# Proteins of purified brain myelin from mice lacking CDC42EP1 in oligodendrocytes (rows 1–212 of 638)

Myelin was purified from the brains of 20-week-old mice by sucrose density gradient centrifugation with osmotic shocks. In these mice the Cdc42ep1 gene, which encodes a CDC42 effector protein (also called BORG5) linked to septin filament organisation, had been deleted specifically in oligodendrocytes using a Cnp-driven Cre recombinase. Septin filaments scaffold the innermost non-compacted layer of CNS myelin, and their disruption leads to myelin outfoldings.

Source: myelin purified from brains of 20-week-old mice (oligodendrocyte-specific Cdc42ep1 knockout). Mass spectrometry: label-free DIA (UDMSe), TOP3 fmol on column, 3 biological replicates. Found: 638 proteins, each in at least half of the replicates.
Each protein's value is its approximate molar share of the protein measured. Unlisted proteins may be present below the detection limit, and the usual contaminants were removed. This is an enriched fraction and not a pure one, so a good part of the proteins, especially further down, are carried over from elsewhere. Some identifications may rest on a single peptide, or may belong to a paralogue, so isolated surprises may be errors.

Rank	Gene name	Protein	Share (%)
1	Plp1	Myelin proteolipid protein	2
2	Mbp	Myelin basic protein	1.8
3	Mog	Myelin-oligodendrocyte glycoprotein	1.6
4	Cnp	2',3'-cyclic-nucleotide 3'-phosphodiesterase	1.6
5	Cd81	CD81 antigen	1.5
6	Mobp	Myelin-associated oligodendrocyte basic protein	1.4
7	Atp1a3	Sodium/potassium-transporting ATPase subunit alpha-3	1.4
8	Tuba1a	Tubulin alpha-1A chain	1.3
9	Eno1	Alpha-enolase	1.2
10	Atp1b1	Sodium/potassium-transporting ATPase subunit beta-1	1.1
11	Tuba4a	Tubulin alpha-4A chain	1.1
12	Sirt2	NAD-dependent protein deacetylase sirtuin-2	1.1
13	Got2	Aspartate aminotransferase, mitochondrial	1.1
14	Tuba1c	Tubulin alpha-1C chain	1
15	Actb	Actin, cytoplasmic 1	0.96
16	Dpysl2	Dihydropyrimidinase-related protein 2	0.94
17	Mag	Myelin-associated glycoprotein	0.91
18	Tubb4a	Tubulin beta-4A chain	0.89
19	Atp5f1b	ATP synthase F(1) complex catalytic subunit beta, mitochondrial	0.89
20	Atp5f1a	ATP synthase F(1) complex subunit alpha, mitochondrial	0.88
21	Glul	Glutamine synthetase	0.83
22	Gapdh	Glyceraldehyde-3-phosphate dehydrogenase	0.79
23	Nme1	Nucleoside diphosphate kinase A	0.75
24	Ca2	Carbonic anhydrase 2	0.71
25	Tspan2	Tetraspanin-2	0.65
26	Pllp	Plasmolipin	0.62
27	Gnao1	Guanine nucleotide-binding protein G(o) subunit alpha	0.6
28	Vdac1	Non-selective voltage-gated ion channel VDAC1	0.57
29	Atp1a1	Sodium/potassium-transporting ATPase subunit alpha-1	0.56
30	Slc25a4	ADP/ATP translocase 1	0.55
31	Ppia	Peptidyl-prolyl cis-trans isomerase A	0.54
32	Nme2	Nucleoside diphosphate kinase B	0.53
33	Thy1	Thy-1 membrane glycoprotein	0.53
34	Cldn11	Claudin-11	0.51
35	Gnb1	Guanine nucleotide-binding protein G(I)/G(S)/G(T) subunit beta-1	0.51
36	Prdx1	Peroxiredoxin-1	0.49
37	Ckb	Creatine kinase B-type	0.49
38	Tkt	Transketolase	0.47
39	Stxbp1	Syntaxin-binding protein 1	0.47
40	Gnb2	Guanine nucleotide-binding protein G(I)/G(S)/G(T) subunit beta-2	0.46
41	Cd9	CD9 antigen	0.45
42	Mdh2	Malate dehydrogenase, mitochondrial	0.45
43	Tppp	Tubulin polymerization-promoting protein	0.43
44	Syt5	Synaptotagmin-5	0.43
45	Cd82	CD82 antigen	0.43
46	Rap1a	Ras-related protein Rap-1A	0.42
47	Slc44a1	Choline transporter-like protein 1	0.4
48	Slc25a3	Solute carrier family 25 member 3	0.4
49	Rac1	Ras-related C3 botulinum toxin substrate 1	0.39
50	Cycs	Cytochrome c, somatic	0.39
51	Qdpr	Dihydropteridine reductase	0.39
52	Aco2	Aconitate hydratase, mitochondrial	0.39
53	Igsf8	Immunoglobulin superfamily member 8	0.38
54	Nefl	Neurofilament light polypeptide	0.37
55	Cfl1	Cofilin-1	0.37
56	Gstm1	Glutathione S-transferase Mu 1	0.37
57	Eef1a1	Elongation factor 1-alpha 1	0.36
58	Stx1b	Syntaxin-1B	0.36
59	Ina	Alpha-internexin	0.36
60	Pkm	Pyruvate kinase PKM	0.35
61	Slc25a5	ADP/ATP translocase 2	0.34
62	Ckmt1	Creatine kinase U-type, mitochondrial	0.34
63	Ncam1	Neural cell adhesion molecule 1	0.34
64	Mtco2	Cytochrome c oxidase subunit 2	0.34
65	Uba52	Ubiquitin-ribosomal protein eL40 fusion protein	0.34
66	Gstp1	Glutathione S-transferase P 1	0.33
67	Nefm	Neurofilament medium polypeptide	0.32
68	Actc1	Actin, alpha cardiac muscle 1	0.32
69	Ndrg1	Protein NDRG1	0.32
70	Uqcrc2	Cytochrome b-c1 complex subunit 2, mitochondrial	0.32
71	Rhog	Rho-related GTP-binding protein RhoG	0.3
72	Eef1a2	Elongation factor 1-alpha 2	0.3
73	Cox4i1	Cytochrome c oxidase subunit 4 isoform 1, mitochondrial	0.3
74	Dnm1	Dynamin-1	0.3
75	Hspa8	Heat shock cognate 71 kDa protein	0.29
76	Septin6	Septin-6	0.29
77	Uqcrc1	Cytochrome b-c1 complex subunit 1, mitochondrial	0.29
78	Dynll2	Dynein light chain 2, cytoplasmic	0.28
79	Gng12	Guanine nucleotide-binding protein G(I)/G(S)/G(O) subunit gamma-12	0.28
80	Nfasc	Neurofascin	0.28
81	Mif	Macrophage migration inhibitory factor	0.28
82	Atp5po	ATP synthase peripheral stalk subunit OSCP, mitochondrial	0.27
83	Sod2	Superoxide dismutase [Mn], mitochondrial	0.27
84	Gnai2	Guanine nucleotide-binding protein G(i) subunit alpha-2	0.27
85	Fsd1	Fibronectin type III and SPRY domain-containing protein 1	0.27
86	Aldoa	Fructose-bisphosphate aldolase A	0.26
87	Bcas1	Breast carcinoma-amplified sequence 1 homolog	0.26
88	Gpm6a	Neuronal membrane glycoprotein M6-a	0.25
89	Csrp1	Cysteine and glycine-rich protein 1	0.25
90	Gpi	Glucose-6-phosphate isomerase	0.25
91	Rhob	Rho-related GTP-binding protein RhoB	0.24
92	Atp1b3	Sodium/potassium-transporting ATPase subunit beta-3	0.23
93	Atp5pd	ATP synthase peripheral stalk subunit d, mitochondrial	0.23
94	Cryab	Alpha-crystallin B chain	0.23
95	Septin8	Septin-8	0.22
96	Gnai1	Guanine nucleotide-binding protein G(i) subunit alpha-1	0.21
97	Dync1h1	Cytoplasmic dynein 1 heavy chain 1	0.21
98	Fscn1	Fascin	0.21
99	Dynll1	Dynein light chain 1, cytoplasmic	0.21
100	Tubb4b	Tubulin beta-4B chain	0.21
101	Bin1	Myc box-dependent-interacting protein 1	0.21
102	Rhoa	Transforming protein RhoA	0.2
103	Ndufa4	Cytochrome c oxidase subunit NDUFA4	0.2
104	Cox7a2	Cytochrome c oxidase subunit 7A2, mitochondrial	0.2
105	Cntn1	Contactin-1	0.2
106	Gpm6b	Neuronal membrane glycoprotein M6-b	0.2
107	Cs	Citrate synthase, mitochondrial	0.2
108	Vdac2	Non-selective voltage-gated ion channel VDAC2	0.2
109	Atp5pb	ATP synthase peripheral stalk subunit b, mitochondrial	0.2
110	Cadm4	Cell adhesion molecule 4	0.2
111	Slc1a2	Excitatory amino acid transporter 2	0.19
112	Cd47	Leukocyte surface antigen CD47	0.19
113	Nsf	Vesicle-fusing ATPase	0.19
114	Mtatp8	ATP synthase F(0) complex subunit 8	0.19
115	Lgi3	Leucine-rich repeat LGI family member 3	0.18
116	Ermn	Ermin	0.18
117	Kcnab2	Voltage-gated potassium channel subunit beta-2	0.18
118	Tuba1b	Tubulin alpha-1B chain	0.18
119	Cntnap1	Contactin-associated protein 1	0.18
120	Septin7	Septin-7	0.18
121	Camk2a	Calcium/calmodulin-dependent protein kinase type II subunit alpha	0.17
122	Atp5f1c	ATP synthase F(1) complex subunit gamma, mitochondrial	0.17
123	Basp1	Brain acid soluble protein 1	0.17
124	Cox6a1	Cytochrome c oxidase subunit 6A1, mitochondrial	0.17
125	Slc12a2	Solute carrier family 12 member 2	0.17
126	Rab10	Ras-related protein Rab-10	0.17
127	Rala	Ras-related protein Ral-A	0.16
128	Ywhaq	14-3-3 protein theta	0.16
129	Sptan1	Spectrin alpha chain, non-erythrocytic 1	0.16
130	Arf6	ADP-ribosylation factor 6	0.16
131	Atp6v1c1	V-type proton ATPase subunit C 1	0.16
132	Daam2	Disheveled-associated activator of morphogenesis 2	0.16
133	Vdac3	Non-selective voltage-gated ion channel VDAC3	0.15
134	Atp5f1d	ATP synthase F(1) complex subunit delta, mitochondrial	0.15
135	Snap25	Synaptosomal-associated protein 25	0.15
136	Kcna2	Potassium voltage-gated channel subfamily A member 2	0.15
137	Atp1a2	Sodium/potassium-transporting ATPase subunit alpha-2	0.15
138	Tubb5	Tubulin beta-5 chain	0.15
139	Atp6v1e1	V-type proton ATPase subunit E 1	0.15
140	Enpp6	Glycerophosphocholine cholinephosphodiesterase ENPP6	0.15
141	Prdx5	Peroxiredoxin-5, mitochondrial	0.15
142	Calm2	Calmodulin-2	0.15
143	Cdc42	Cell division control protein 42 homolog	0.15
144	Myo1d	Unconventional myosin-Id	0.15
145	Syn2	Synapsin-2	0.14
146	Adam23	Disintegrin and metalloproteinase domain-containing protein 23	0.14
147	Sptbn1	Spectrin beta chain, non-erythrocytic 1	0.14
148	Tubb2a	Tubulin beta-2A chain	0.14
149	Sypl1	Synaptophysin-like protein 1	0.14
150	Cend1	Cell cycle exit and neuronal differentiation protein 1	0.14
151	Cyc1	Cytochrome c1, heme protein, mitochondrial	0.14
152	Gstm2	Glutathione S-transferase Mu 2	0.14
153	Opalin	Opalin	0.14
154	Pdhb	Pyruvate dehydrogenase E1 component subunit beta, mitochondrial	0.14
155	Gnaq	Guanine nucleotide-binding protein G(q) subunit alpha	0.13
156	Hk1	Hexokinase-1	0.13
157	Cmtm5	CKLF-like MARVEL transmembrane domain-containing protein 5	0.13
158	Arf1	ADP-ribosylation factor 1	0.13
159	Rtn4	Reticulon-4	0.13
160	Syn1	Synapsin-1	0.13
161	Cox6c	Cytochrome c oxidase subunit 6C	0.13
162	Krt19	Keratin, type I cytoskeletal 19	0.13
163	Rnf213	E3 ubiquitin-protein ligase RNF213	0.13
164	Pacsin1	Protein kinase C and casein kinase substrate in neurons protein 1	0.13
165	Jam3	Junctional adhesion molecule C	0.12
166	Prdx2	Peroxiredoxin-2	0.12
167	Atp5mf	ATP synthase F(0) complex subunit f, mitochondrial	0.12
168	Gnas	Guanine nucleotide-binding protein G(s) subunit alpha isoforms short	0.12
169	Slc25a12	Electrogenic aspartate/glutamate antiporter SLC25A12, mitochondrial	0.12
170	Uqcrfs1	Cytochrome b-c1 complex subunit Rieske, mitochondrial	0.12
171	Cnrip1	CB1 cannabinoid receptor-interacting protein 1	0.12
172	Rab15	Ras-related protein Rab-15	0.12
173	Atp6v1b2	V-type proton ATPase subunit B, brain isoform	0.12
174	Ywhaz	14-3-3 protein zeta/delta	0.12
175	Aldh5a1	Succinate-semialdehyde dehydrogenase, mitochondrial	0.12
176	Rab3a	Ras-related protein Rab-3A	0.12
177	Ywhae	14-3-3 protein epsilon	0.12
178	Hepacam	Hepatic and glial cell adhesion molecule	0.12
179	Septin4	Septin-4	0.11
180	Endod1	Endonuclease domain-containing 1 protein	0.11
181	Cpm	Carboxypeptidase M	0.11
182	Prnp	Major prion protein	0.11
183	Atp12a	Potassium-transporting ATPase alpha chain 2	0.11
184	Ndufs1	NADH-ubiquinone oxidoreductase 75 kDa subunit, mitochondrial	0.11
185	Clic4	Chloride intracellular channel protein 4	0.11
186	Prkcg	Protein kinase C gamma type	0.11
187	Ehd3	EH domain-containing protein 3	0.11
188	Pdha1	Pyruvate dehydrogenase E1 component subunit alpha, somatic form, mitochondrial	0.11
189	Crmp1	Dihydropyrimidinase-related protein 1	0.1
190	Idh3a	Isocitrate dehydrogenase [NAD] subunit alpha, mitochondrial	0.1
191	Dld	Dihydrolipoyl dehydrogenase, mitochondrial	0.1
192	Tubb3	Tubulin beta-3 chain	0.1
193	Acot13	Acyl-coenzyme A thioesterase 13	0.1
194	Tufm	Elongation factor Tu, mitochondrial	0.1
195	Lynx1	Ly-6/neurotoxin-like protein 1	0.1
196	Gltp	Glycolipid transfer protein	0.1
197	Rfx2	DNA-binding protein RFX2	0.1
198	Cox6b1	Cytochrome c oxidase subunit 6B1	0.099
199	Dlat	Dihydrolipoyllysine-residue acetyltransferase component of pyruvate dehydrogenase complex, mitochondrial	0.098
200	Nefh	Neurofilament heavy polypeptide	0.097
201	Gng7	Guanine nucleotide-binding protein G(I)/G(S)/G(O) subunit gamma-7	0.097
202	Pgk1	Phosphoglycerate kinase 1	0.097
203	Slc25a22	Mitochondrial glutamate carrier 1	0.097
204	Uqcrb	Cytochrome b-c1 complex subunit 7	0.096
205	Anxa2	Annexin A2	0.096
206	Atp1b2	Sodium/potassium-transporting ATPase subunit beta-2	0.095
207	Ndufa8	NADH dehydrogenase [ubiquinone] 1 alpha subcomplex subunit 8	0.094
208	Ndufs2	NADH dehydrogenase [ubiquinone] iron-sulfur protein 2, mitochondrial	0.093
209	Cdk6	Cyclin-dependent kinase 6	0.093
210	Adam22	Disintegrin and metalloproteinase domain-containing protein 22	0.092
211	Coro1c	Coronin-1C	0.091
212	Jup	Junction plakoglobin	0.091

Hallmark myelin proteins rank among the most abundant: PLP1, MBP, MOG, CNP, MOBP and MAG, together with the tetraspanins CD81 and TSPAN2, claudin-11 and plasmolipin, with CD9 and CD82 also present. Neuronal and axolemmal proteins such as the Na+/K+-ATPase alpha-3 subunit, syntaxin-binding protein 1 and Thy-1, together with mitochondrial enzymes, co-purify with myelin and are expected in this kind of preparation. Values are each protein's share of the total detected protein, not absolute amounts. This ion-mobility acquisition mode trades dynamic range for coverage, so the amounts of the most abundant myelin proteins such as PLP1 and MBP are likely underestimated relative to less abundant proteins.